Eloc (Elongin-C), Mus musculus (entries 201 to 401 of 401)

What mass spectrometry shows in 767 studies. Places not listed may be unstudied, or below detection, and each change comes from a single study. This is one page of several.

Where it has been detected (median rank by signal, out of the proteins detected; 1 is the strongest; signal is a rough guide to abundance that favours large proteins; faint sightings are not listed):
- TtT/GF cells | #840 of 2000 (1 study)
- pelvis | #1500 of 6100 (1 study)
- small intestine | #1500 of 6000 (2 studies, 1000 to 1900)
- bone marrow-derived dendritic cells | #1000 of 2900 (2 studies, 980 to 1100)
- reprogrammed hepatocytes | #1200 of 3800 (1 study)
- jejunum | #1400 of 5400 (3 studies, 670 to 2400)
- skin | #980 of 2600 (4 studies, 740 to 1400)
- retina | #1300 of 4400 (13 studies, middle half 920 to 2000)
- lung | #1500 of 5700 (18 studies, middle half 1200 to 1700)
- brown adipose tissue | #1400 of 4600 (9 studies, middle half 1100 to 1500)
- lung tumor | #1400 of 5000 (2 studies, 1200 to 1600)
- intestinal organoids | #1400 of 4600 (3 studies, 910 to 2900)
- caudate putamen | #770 of 1500 (1 study)
- triceps brachii muscle | #900 of 2000 (1 study)
- nucleus accumbens | #1200 of 3600 (2 studies, 550 to 1900)
- small mesenteric artery | #670 of 1100 (1 study)
- activated B cells | #1800 of 7800 (2 studies, 1600 to 2000)
- aorta | #1300 of 4000 (4 studies, 630 to 1600)
- cortex | #1200 of 3400 (4 studies, 890 to 1500)
- cochlea | #740 of 1300 (1 study)
- gonadal white adipose tissue | #680 of 1000 (1 study)
- subcutaneous white adipose tissue | #1600 of 6100 (3 studies, 1300 to 1700)
- ventral mesencephalon | #800 of 1500 (1 study)
- CT26 cells | #970 of 2100 (1 study)
- brain | #1400 of 4400 (43 studies, middle half 880 to 1800)
- cortical neurons (Mus musculus with West Nile virus) | #1500 of 4800 (1 study)
- blood plasma | #1000 of 2400 (1 study)
- B16 cells | #1600 of 5600 (1 study)
- mammary tumor cells | #1100 of 2800 (2 studies, 700 to 1600)
- visceral adipose tissue | #1700 of 6300 (2 studies, 1200 to 2300)
- hippocampal neurons | #1900 of 7300 (2 studies, 1200 to 2600)
- calvaria | #1500 of 4600 (1 study)
- liver | #1600 of 5100 (77 studies, middle half 1200 to 1800)
- podocytes | #1600 of 5500 (2 studies, 1500 to 1800)
- skeletal muscle fibers | #960 of 1800 (1 study)
- alveolar type 2 cells | #1400 of 3700 (1 study)
- back skin | #1300 of 3600 (1 study)
- CLU177 cells | #1400 of 4100 (1 study)
- Purkinje cells | #1200 of 2600 (1 study)
- preMegE bone marrow progenitors | #1500 of 4200 (1 study)
- spinal cord neural stem cells | #1700 of 5400 (1 study)
- gastruloids | #1600 of 5000 (1 study)
- osteoclasts | #1300 of 3400 (1 study)
- pancreatic islets | #1800 of 5900 (5 studies, 770 to 3000)
- synovial fluid | #1000 of 2000 (1 study)
- LLC cells | #1700 of 5500 (1 study)
- preCFU-E bone marrow progenitors | #1600 of 4400 (1 study)
- glomerulus | #1500 of 4200 (5 studies, 750 to 2500)
- cancer-associated fibroblasts | #1800 of 5500 (1 study)
- ileum | #1900 of 6100 (1 study)
- cortical thymic epithelial cells | #1300 of 2900 (1 study)
- lymph node T cells | #2000 of 7000 (1 study)
- heart infarct border zone | #1300 of 2900 (1 study)
- muscle-tendon junction | #1400 of 3400 (1 study)
- distal colon | #1900 of 6000 (1 study)
- proximal colon | #1900 of 5900 (1 study)
- lung tumor-derived cells | #1100 of 2000 (1 study)
- colon epithelial cells | #1900 of 5800 (4 studies, 990 to 3100)
- colon | #1500 of 3300 (12 studies, middle half 930 to 1700)
- LSK hematopoietic stem and progenitor cells | #990 of 1500 (1 study)
- cortical GFP-negative cells | #1600 of 3900 (2 studies, 1200 to 2000)
- olfactory bulb | #1500 of 3600 (3 studies, 420 to 2500)
- kidney glomerulus | #2400 of 8800 (1 study)
- lung fibroblasts | #2200 of 7100 (1 study)
- Pfa1 embryonic fibroblasts | #1100 of 1900 (1 study)
- immortalized macrophages | #1500 of 3400 (2 studies, 1100 to 2000)
- kidney cortex | #1100 of 1700 (1 study)
- cerebral microvessels | #1300 of 2300 (1 study)
- spinal cord | #1500 of 3300 (5 studies, 1100 to 2400)
- cardiac endothelial cells | #1200 of 2100 (1 study)
- pulmonary artery smooth muscle cells | #1300 of 2200 (1 study)
- hepatocytes | #2000 of 5300 (4 studies, 1100 to 3100)
- tenocytes | #2200 of 6200 (1 study)
- colon (Mus musculus with Citrobacter rodentium) | #1900 of 4700 (1 study)
- lens fiber cells | #1400 of 2300 (1 study)
- B cells | #2200 of 6000 (3 studies, 1700 to 4600)
- reticulocytes | #1300 of 2000 (1 study)
- cardiomyocytes | #2200 of 5800 (2 studies, 1700 to 2700)
- hippocampal slice culture | #1200 of 1800 (1 study)
- saliva | #1500 of 2700 (1 study)
- blood basophils | #1800 of 3700 (1 study)
- muscle | #1700 of 3500 (2 studies, 1600 to 1900)
- small intestine epithelium | #1900 of 4200 (2 studies, 1400 to 2400)
- lineage-negative bone marrow cells | #1900 of 4000 (1 study)
- KPK cells | #1800 of 3700 (1 study)
- forepaw | #1800 of 3500 (1 study)
- tail tendon | #1400 of 2300 (1 study)
- glomerular endothelial cells | #1900 of 4000 (1 study)
- thalamus | #2900 of 8800 (1 study)
- cerebrospinal fluid | #1400 of 2200 (3 studies, 1200 to 1700)
- kidney abscess (Mus musculus with Staphylococcus aureus) | #1400 of 2100 (1 study)
- lung neutrophils | #2000 of 4000 (2 studies, 1800 to 2200)
- primary hepatocytes | #2200 of 4900 (2 studies, 1400 to 3100)
- kidney tubules | #2500 of 6100 (2 studies, 2000 to 3000)
- naive CD8+ T cells | #2300 of 4700 (2 studies, 1400 to 3100)
- mesangial cells | #2000 of 3500 (1 study)
- KP-1 cells | #2100 of 3600 (1 study)
- spinal cord stem cell cultures | #2400 of 4900 (1 study)
- thoracic aorta | #3100 of 7900 (1 study)
- cultured hippocampal neurons | #2400 of 4400 (1 study)
- B16-F10 cells | #3100 of 7400 (1 study)
- prefrontal cortex | #2700 of 5600 (4 studies, 1200 to 2800)
- dentate gyrus | #2300 of 3800 (2 studies, 1800 to 2900)
- forebrain | #2600 of 4700 (2 studies, 840 to 4400)
- fetal liver HSPCs | #2400 of 3800 (1 study)
- ML-1 cells | #3300 of 7000 (1 study)
- sublingual gland | #2500 of 3900 (1 study)
- submandibular gland | #2700 of 3900 (1 study)
- colon epithelium (Mus musculus with Citrobacter rodentium) | #3400 of 6300 (1 study)
- embryo head | #4000 of 7400 (1 study)
- blood myeloid cells | #4100 of 6000 (1 study)

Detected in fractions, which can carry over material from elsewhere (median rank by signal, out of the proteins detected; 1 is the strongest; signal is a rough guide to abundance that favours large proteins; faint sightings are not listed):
- cerebral cortex, cytosol | #280 of 8200 (1 study)
- hippocampus, cytosol | #280 of 7800 (1 study)
- cortical neuron soma, soma | #290 of 5800 (1 study)
- C2C12 cells, cytoplasm | #350 of 6900 (1 study)
- cortical neuron neurites, neurites | #300 of 4500 (1 study)
- Engelbreth-Holm-Swarm sarcoma, extracellular matrix | #200 of 1600 (1 study)
- small intestinal epithelial cells, cytosol | #480 of 4900 (1 study)
- brain microvessels, microvascular fragments | #720 of 9100 (1 study)
- lung, nuclear extract | #690 of 7400 (1 study)
- cerebral cortex, synaptosomes | #720 of 8100 (1 study)
- hippocampus, synaptosomes | #740 of 8100 (1 study)
- MIN6 cells, culture medium | #300 of 1100 (1 study)
- astrocytes, culture medium | #530 of 3400 (1 study)
- kidney, nuclear extract | #800 of 7200 (1 study)
- hepatic stellate cells, cytosol | #540 of 3100 (1 study)
- cancer-associated fibroblasts, culture medium | #560 of 3400 (1 study)
- mesothelial cells, cytosol | #640 of 4200 (1 study)
- bone marrow, cytoplasm | #850 of 7300 (1 study)
- brain, nucleus | #590 of 3100 (1 study)
- brain, pericentric heterochromatin | #580 of 2800 (1 study)
- MH-S cells, extracellular vesicles | #720 of 4300 (1 study)
- liver, nuclear extract | #890 of 6500 (1 study)
- bone marrow neutrophils, neutrophil extracellular traps | #760 of 4600 (1 study)
- embryonic stem cells, cytosol | #650 of 3300 (1 study)
- GT1-7 cells, mitochondria | #660 of 3400 (1 study)
- inferior colliculus, synaptosome-enriched P2 fraction | #800 of 4700 (1 study)
- pancreatic cancer cells, culture medium | #640 of 2800 (1 study)
- lung, extracellular vesicles | #750 of 3600 (1 study)
- bone marrow neutrophils, neutrophil extracellular traps (Mus musculus with SFTS virus) | #870 of 4200 (1 study)
- retina outer nuclear layer, outer nuclear layer | #780 of 3200 (1 study)
- embryonic stem cells, nucleus | #850 of 3600 (2 studies, 840 to 850)
- pancreas, soluble fraction | #930 of 4000 (1 study)
- retina photoreceptor segments, photoreceptor segments | #830 of 3000 (1 study)
- brain endothelial cells, extracellular vesicles | #1100 of 4900 (1 study)
- E0771 LM2 cells, plasma membrane | #880 of 3300 (1 study)
- GT1-7 cells, light organelle pellet | #920 of 3500 (1 study)
- C2C12 cells, nucleus | #1200 of 5800 (1 study)
- brain, synaptoneurosomes | #1300 of 4300 (1 study)
- embryonic stem cells, chromatin | #1800 of 7900 (1 study)
- liver, cytoplasm | #1600 of 6600 (1 study)
- gonadal white adipocytes, culture medium | #1800 of 6900 (1 study)
- small intestinal epithelial cells, membranes | #1800 of 6400 (1 study)
- bone marrow, membranes | #2300 of 8500 (1 study)

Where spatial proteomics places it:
- cytosol (UniProt gives nucleus) | E14TG2a cells, RAW264.7 cells
- cytoplasm | liver

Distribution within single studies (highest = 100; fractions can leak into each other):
- thymus 100, spleen 60, kidney 31, lung 27
- 4-cell embryo 100, MII oocytes 98, late 1-cell embryo 96, late 2-cell embryo 96, down to blastocyst 30
- microglia 100, BV-2 cells 73, cultured microglia 25
- skeletal muscle 100, heart 70, subcutaneous white adipose tissue 63, small intestine 61, down to lung 39
- fractions of neural stem cells: cytosol 100, whole 60, nucleus 23
- fractions of 4T1 cells: small extracellular vesicles 100, large extracellular vesicles 94, 2800 g pellet 64, blebbisomes 62, down to motile vesicles 29

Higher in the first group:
- conditioned medium of lethally irradiated mouse 3T3-J2 fibroblast feeder cells | low-quality vs standard-quality feeder layer, medium at 6 h | 2.8× (n=3)
- primary B cells from mouse lymph nodes | activated vs naive | 2.7× (n=3)
- B cells purified from lymph nodes of adult C57BL/6 mice | anti-IgM (40 h) vs naive | 1.9× (n=3)
- B cells purified from lymph nodes of adult C57BL/6 mice | anti-IgM + anti-CD40 (40 h) vs naive | 2.2× (n=3)
- B cells purified from lymph nodes of adult C57BL/6 mice | anti-IgM + anti-CD40 + IL-4 (40 h) vs naive | 2.3× (n=3)
- B cells purified from lymph nodes of adult C57BL/6 mice | anti-IgM + IL-4 (40 h) vs naive | 2.1× (n=3)
- mouse embryonic stem cell-derived gastruloids | 48 h vs 0 h | 1.5× (n=3)
- mouse embryonic stem cell-derived gastruloids | 72 h vs 0 h | 1.8× (n=3)
- immortalized mouse macrophages with CRISPR MARCKS knockout | LPS (6 h) vs untreated, in MARCKS knockout cells | 1.6× (n=3)
- inguinal white adipose tissue of adult male C57BL/6J mice | high-fat diet-induced obesity vs chow-fed control | 2.7× (n=5)
- cultured primary mouse mast cells | IgE and IL-33 vs untreated | 1.5× (n=4)
- cultured primary mouse mast cells | IL-4 and IL-33 vs untreated | 2.3× (n=4)
- cultured primary mouse mast cells | IgE, IL-4 and IL-33 vs untreated | 2.4× (n=4)
- mouse NIH-3T3 fibroblasts | valinomycin with oleic acid vs valinomycin alone | 1.7× (n=3)
- oocytes isolated from mouse ovaries | postnatal day 5 vs day 2 | 1.7× (n=6)
- oocytes isolated from mouse ovaries | postnatal day 15 vs day 10 | 2.6× (n=6)
- superior mesenteric artery of 14-week-old mice | smooth muscle-specific LRP1 knockout vs wild type | 2.3× (n=4)

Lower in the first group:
- primary B cells from mouse lymph nodes, activated in culture | rapamycin vs no rapamycin, both with anti-IgM + anti-CD40 + IL-4 | 1.7× (n=3)
- blastocysts from C57BL/6J female x PWK/PhJ male mice, cultured in vitro from 8-cell embryos vs full-grown oocytes of C57BL/6J female mice | blastocyst vs full-grown oocyte | 3.1× (n=2)
- mouse embryonic fibroblasts and early iPSC colonies during reprogramming with Yamanaka factors | CYLD-deficient vs wild-type, day 4 of reprogramming | 1.8× (n=3)
- mouse embryonic fibroblast (MEF) cells | osmotic stress (sucrose 450 mosm/L, 24 h) vs control medium, both mock transfected | 1.6× (n=5)
- mouse embryonic fibroblast (MEF) cells | osmotic stress (sucrose 450 mosm/L, 24 h) vs control medium, both Bpgm knockdown | 1.5× (n=5)
- oocyte-like cells (mini-oocytes) induced in culture from mouse embryonic stem cells vs fully grown oocytes collected from ovaries of mice | 4F mini-oocytes (day 21) vs in vivo fully grown oocytes | 2.9× (n=3)
- oocyte-like cells (mini-oocytes) induced in culture from mouse embryonic stem cells vs fully grown oocytes collected from ovaries of mice | 8F mini-oocytes (day 21) vs in vivo fully grown oocytes | 2.7× (n=3)
- primary hepatocytes isolated from liver of adult male C57BL/6NTac mice and 2D-cultured vs liver of adult male C57BL/6NTac mice | 24 h 2D culture of primary hepatocytes vs whole liver | 2.1× (n=8)
- testis of six-week-old male C57 mice | NHWD870 (4 mg/kg, 3 weeks) vs untreated | 1.4× (n=3)

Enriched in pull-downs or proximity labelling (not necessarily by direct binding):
- brain tissue of wild-type and R6/2 Huntington's disease model mice, co-immunoprecipitation | anti-RBM5 rabbit antibody pull-down vs no-antibody control, wild type | quantified only in WT RBM5 rabbit Ab (n=4)
- affinity pull-downs from cultured mouse cells | TUBA4A pull-down vs GFP alone | quantified only in TUBA4A bait (n=8)
- anti-FLAG pull-downs from Eif4a2-knockout mouse embryonic stem cells | FLAG-Eif4a2 PTC pull-down vs empty FLAG vector | 2.3× (n=3)
- anti-FLAG pull-downs from crosslinked chromatin of mouse embryonic stem cells | Morc3-3xFLAG pull-down vs untagged control pull-down | quantified only in Morc3-FLAG (n=3)

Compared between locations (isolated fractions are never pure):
- extracellular vesicles from mouse 4T1 breast cancer cells | MoVes vs small EVs | 2.6× lower (n=3)
- extracellular vesicles from mouse 4T1 breast cancer cells | MoVes vs large EVs | 3.2× lower (n=3)
- Mus musculus | brain capillary fraction vs whole brain lysate | 3.5× lower (n=4)
- Mus musculus nuclear extract | lung vs liver, ZT7 | 1.6× higher (n=3)
- mouse neural stem cells | nucleus vs whole cell input | 2.6× lower (n=4)
- mouse neural stem cells | nucleus vs cytosol | 4.4× lower (n=4)
- Mus musculus | pDC vs cDC2 | 3.3× higher (n=4)
- Mus musculus T-cell blasts | TIS vs parental cell lysate | 1.9× lower (n=3)
- Mus musculus T-cell blasts | exosomes vs parental cell lysate | 6.5× lower (n=3)